# Nor-psi-tropine

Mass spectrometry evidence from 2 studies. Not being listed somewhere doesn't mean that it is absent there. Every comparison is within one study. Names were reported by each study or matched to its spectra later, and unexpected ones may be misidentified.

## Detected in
feces (microbial community with Homo sapiens) | 1 study

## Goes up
age 6 months vs birth, in feces of infants and young children: 2-fold (n=40)
age 24 months vs birth, in feces of infants and young children: 4.8-fold (n=40)